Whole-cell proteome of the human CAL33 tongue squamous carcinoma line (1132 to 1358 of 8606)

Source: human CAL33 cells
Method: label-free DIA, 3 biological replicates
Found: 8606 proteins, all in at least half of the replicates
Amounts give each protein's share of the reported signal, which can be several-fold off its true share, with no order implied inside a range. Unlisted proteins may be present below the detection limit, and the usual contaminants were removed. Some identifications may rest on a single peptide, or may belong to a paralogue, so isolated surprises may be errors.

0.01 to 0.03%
Gene	Protein
AARSD1	Alanyl-tRNA editing protein Aarsd1
ACADVL	Very long-chain specific acyl-CoA dehydrogenase, mitochondrial
ACTR1A	Alpha-centractin
ADAR	Double-stranded RNA-specific adenosine deaminase
AFG3L2	Mitochondrial inner membrane m-AAA protease component AFG3L2
AIFM1	Apoptosis-inducing factor 1, mitochondrial
ALDH18A1	Delta-1-pyrroline-5-carboxylate synthase
ALDH3A2	Aldehyde dehydrogenase family 3 member A2
ALDOC	Fructose-bisphosphate aldolase C
AP2A2	AP-2 complex subunit alpha-2
AP3D1	AP-3 complex subunit delta-1
APBA2	Amyloid-beta A4 precursor protein-binding family A member 2
API5	Apoptosis inhibitor 5
APP	Amyloid-beta precursor protein
ARHGAP1	Rho GTPase-activating protein 1
ARPC2	Actin-related protein 2/3 complex subunit 2
ASTN2	Astrotactin-2
ATP5F1D	ATP synthase F(1) complex subunit delta, mitochondrial
ATP5IF1	ATPase inhibitor, mitochondrial
ATP5MC1/ATP5MC3/ATP5MC2	ATP synthase F(0) complex subunit C1, mitochondrial
ATP5MG	ATP synthase F(0) complex subunit g, mitochondrial
BCHE	Cholinesterase
BCL2L13	Bcl-2-like protein 13
BICD2	Protein bicaudal D homolog 2
BUB1	Mitotic checkpoint serine/threonine-protein kinase BUB1
C1orf122	Uncharacterized protein C1orf122
CAPG	Macrophage-capping protein
CBR3	Carbonyl reductase [NADPH] 3
CC2D1A	Coiled-coil and C2 domain-containing protein 1A
CCDC47	PAT complex subunit CCDC47
CD2BP2	CD2 antigen cytoplasmic tail-binding protein 2
CFL2	Cofilin-2
CKAP5	Cytoskeleton-associated protein 5
CNN3	Calponin-3
COASY	Bifunctional coenzyme A synthase
COLGALT1	Procollagen galactosyltransferase 1
COPS4	COP9 signalosome complex subunit 4
COPZ1	Coatomer subunit zeta-1
COX7C	Cytochrome c oxidase subunit 7C, mitochondrial
CRACR2A	EF-hand calcium-binding domain-containing protein 4B
DBN1	Drebrin
DDB1	DNA damage-binding protein 1
DDX27	Probable ATP-dependent RNA helicase DDX27
DECR1	2,4-dienoyl-CoA reductase [(3E)-enoyl-CoA-producing], mitochondrial
DNAJA3	DnaJ homolog subfamily A member 3, mitochondrial
DNAJC12	DnaJ homolog subfamily C member 12
DNAJC7	DnaJ homolog subfamily C member 7
DNAJC8	DnaJ homolog subfamily C member 8
DNAJC9	DnaJ homolog subfamily C member 9
DPP3	Dipeptidyl peptidase 3
DRG1	Developmentally-regulated GTP-binding protein 1
DTYMK	Thymidylate kinase
EBNA1BP2	Probable rRNA-processing protein EBP2
EIF5	Eukaryotic translation initiation factor 5
ERH	Enhancer of rudimentary homolog
ESD	S-formylglutathione hydrolase
FAF2	FAS-associated factor 2
FAT1	Protocadherin Fat 1
FDPS	Farnesyl pyrophosphate synthase
FEZ2	Fasciculation and elongation protein zeta-2
FLII	Protein flightless-1 homolog
FMR1	Fragile X messenger ribonucleoprotein 1
FOXK1	Forkhead box protein K1
GAR1	H/ACA ribonucleoprotein complex subunit 1
GCLC	Glutamate--cysteine ligase catalytic subunit
GLS	Glutaminase kidney isoform, mitochondrial
GNB1	Guanine nucleotide-binding protein G(I)/G(S)/G(T) subunit beta-1
GRSF1	G-rich sequence factor 1
GRWD1	Glutamate-rich WD repeat-containing protein 1
GSDME	Gasdermin-E
GTF2F1	General transcription factor IIF subunit 1
GTF2F2	General transcription factor IIF subunit 2
GTPBP4	GTP-binding protein 4
H1-0	Histone H1.0
HADH	Hydroxyacyl-coenzyme A dehydrogenase, mitochondrial
HK2	Hexokinase-2
HLA-C	HLA class I histocompatibility antigen, C alpha chain
HSD17B12	Very-long-chain 3-oxoacyl-CoA reductase
HSPA2	Heat shock-related 70 kDa protein 2
IARS2	Isoleucine--tRNA ligase, mitochondrial
IFIT2	Interferon-induced protein with tetratricopeptide repeats 2
IGF2BP3	Insulin-like growth factor 2 mRNA-binding protein 3
IMPDH1	Inosine-5'-monophosphate dehydrogenase 1
ITPA	Inosine triphosphate pyrophosphatase
KPNA6	Importin subunit alpha-7
L3MBTL2	Lethal(3)malignant brain tumor-like protein 2
LANCL2	LanC-like protein 2
LGALS3BP	Galectin-3-binding protein
LGALS9	Galectin-9
LIN7A	Protein lin-7 homolog A
LRPAP1	Alpha-2-macroglobulin receptor-associated protein
LSM14A	Protein LSM14 homolog A
LSM3	U6 snRNA-associated Sm-like protein LSm3
LSM8	U6 snRNA-associated Sm-like protein LSm8
MAL2	Protein MAL2
MAP2K2	Dual specificity mitogen-activated protein kinase kinase 2
MAP7	Ensconsin
MAPRE3	Microtubule-associated protein RP/EB family member 3
MBNL1	Muscleblind-like protein 1
MEAK7	MTOR-associated protein MEAK7
MIPEP	Mitochondrial intermediate peptidase
MOGS	Mannosyl-oligosaccharide glucosidase
MPRIP	Myosin phosphatase Rho-interacting protein
MRPL17	Large ribosomal subunit protein bL17m
MRPL19	Large ribosomal subunit protein bL19m
MRPL45	Large ribosomal subunit protein mL45
MRPS2	Small ribosomal subunit protein uS2m
MRPS23	Small ribosomal subunit protein mS23
MT-ATP8	ATP synthase F(0) complex subunit 8
MTCH2	Mitochondrial carrier homolog 2
MYBBP1A	Myb-binding protein 1A
MYG1	MYG1 exonuclease
MYO1E	Unconventional myosin-Ie
MYOF	Myoferlin
NCAPH	Condensin complex subunit 2
NDUFA2	NADH dehydrogenase [ubiquinone] 1 alpha subcomplex subunit 2
NDUFA9	NADH dehydrogenase [ubiquinone] 1 alpha subcomplex subunit 9, mitochondrial
NDUFB10	NADH dehydrogenase [ubiquinone] 1 beta subcomplex subunit 10
NDUFB8	NADH dehydrogenase [ubiquinone] 1 beta subcomplex subunit 8, mitochondrial
NDUFS3	NADH dehydrogenase [ubiquinone] iron-sulfur protein 3, mitochondrial
NDUFV1	NADH dehydrogenase [ubiquinone] flavoprotein 1, mitochondrial
NHERF2	Na(+)/H(+) exchange regulatory cofactor NHE-RF2
NIN	Ninein
NIT2	Omega-amidase NIT2
NMD3	60S ribosomal export protein NMD3
NOLC1	Nucleolar and coiled-body phosphoprotein 1
NOP58	Nucleolar protein 58
NPLOC4	Nuclear protein localization protein 4 homolog
NSUN2	RNA cytosine C(5)-methyltransferase NSUN2
NUMA1	Nuclear mitotic apparatus protein 1
OCIAD1	OCIA domain-containing protein 1
OTUB1	Ubiquitin thioesterase OTUB1
PAIP1	Polyadenylate-binding protein-interacting protein 1
PCMT1	Protein-L-isoaspartate(D-aspartate) O-methyltransferase
PCNP	PEST proteolytic signal-containing nuclear protein
PDCD6IP	Programmed cell death 6-interacting protein
PDLIM7	PDZ and LIM domain protein 7
PEA15	Astrocytic phosphoprotein PEA-15
PFDN1	Prefoldin subunit 1
PFDN2	Prefoldin subunit 2
PFDN5	Prefoldin subunit 5
PFDN6	Prefoldin subunit 6
PGP	Glycerol-3-phosphate phosphatase
PHF5A	PHD finger-like domain-containing protein 5A
PLPBP	Pyridoxal phosphate homeostasis protein
PMPCA	Mitochondrial-processing peptidase subunit alpha
PNN	Pinin
PNP	Purine nucleoside phosphorylase
POLR1G	DNA-directed RNA polymerase I subunit RPA34
POP1	Ribonucleases P/MRP protein subunit POP1
PPIL1	Peptidyl-prolyl cis-trans isomerase-like 1
PPM1G	Protein phosphatase 1G
PPP2R2A	Serine/threonine-protein phosphatase 2A 55 kDa regulatory subunit B alpha isoform
PREP	Prolyl endopeptidase
PRPF8	Pre-mRNA-processing-splicing factor 8
PRRC2B	Protein PRRC2B
PRXL2A	Peroxiredoxin-like 2A
PSME3	Proteasome activator complex subunit 3
PTBP3	Polypyrimidine tract-binding protein 3
RAB1A	Ras-related protein Rab-1A
RAB21	Ras-related protein Rab-21
RABEPK	Rab9 effector protein with kelch motifs
RBBP4	Histone-binding protein RBBP4
RBM3	RNA-binding protein 3
RBMS1	RNA-binding motif, single-stranded-interacting protein 1
RDH11	Retinol dehydrogenase 11
RFC4	Replication factor C subunit 4
RHOG	Rho-related GTP-binding protein RhoG
RNF114	E3 ubiquitin-protein ligase RNF114
RPS6KA1	Ribosomal protein S6 kinase alpha-1
RRM1	Ribonucleoside-diphosphate reductase large subunit
S100A8	Protein S100-A8
SAP18	Histone deacetylase complex subunit SAP18
SCRN1	Secernin-1
SEC31A	Protein transport protein Sec31A
SEC61A1	Protein transport protein Sec61 subunit alpha isoform 1
SH3BP1	SH3 domain-binding protein 1
SLC16A1	Monocarboxylate transporter 1
SLC25A24	Mitochondrial adenyl nucleotide antiporter SLC25A24
SLK	STE20-like serine/threonine-protein kinase
SMARCC1	SWI/SNF complex subunit SMARCC1
SMC4	Structural maintenance of chromosomes protein 4
SMU1	WD40 repeat-containing protein SMU1
SNCG	Gamma-synuclein
SNRPB2	U2 small nuclear ribonucleoprotein B''
SNRPE	Small nuclear ribonucleoprotein E
SPCS2	Signal peptidase complex subunit 2
SRP72	Signal recognition particle subunit SRP72
SRPRB	Signal recognition particle receptor subunit beta
STAT1	Signal transducer and activator of transcription 1-alpha/beta
STIM1	Stromal interaction molecule 1
SUCLA2	Succinate--CoA ligase [ADP-forming] subunit beta, mitochondrial
SUCLG1	Succinate--CoA ligase [ADP/GDP-forming] subunit alpha, mitochondrial
SUN2	SUN domain-containing protein 2
SURF4	Surfeit locus protein 4
TFDP1	Transcription factor Dp-1
TFIP11	Tuftelin-interacting protein 11
THOC3	THO complex subunit 3
THOP1	Thimet oligopeptidase
TIMM44	Mitochondrial import inner membrane translocase subunit TIM44
TMED10	Transmembrane emp24 domain-containing protein 10
TOMM7	Mitochondrial import receptor subunit TOM7 homolog
TOP2B	DNA topoisomerase 2-beta
TPM1	Tropomyosin alpha-1 chain
TPR	Nucleoprotein TPR
TRA2A	Transformer-2 protein homolog alpha
TRIP12	E3 ubiquitin-protein ligase TRIP12
TRIR	Telomerase RNA component interacting RNase
TRMT112	Multifunctional methyltransferase subunit TRM112-like protein
TSR1	Pre-rRNA-processing protein TSR1 homolog
TXNL1	Thioredoxin-like protein 1
UBA6	Ubiquitin-like modifier-activating enzyme 6
UBAP2L	Ubiquitin-associated protein 2-like
UBR5	E3 ubiquitin-protein ligase UBR5
UCHL5	Ubiquitin carboxyl-terminal hydrolase isozyme L5
UFM1	Ubiquitin-fold modifier 1
UGP2	UTP--glucose-1-phosphate uridylyltransferase
UNC13D	Protein unc-13 homolog D
UQCRH	Cytochrome b-c1 complex subunit 6, mitochondrial
USP10	Ubiquitin carboxyl-terminal hydrolase 10
VAMP3	Vesicle-associated membrane protein 3
VARS1	Valine--tRNA ligase
WDR18	WD repeat-containing protein 18
WDR77	Methylosome protein WDR77
YTHDF3	YTH domain-containing family protein 3
ZNF326	DBIRD complex subunit ZNF326
ZRANB2	Zinc finger Ran-binding domain-containing protein 2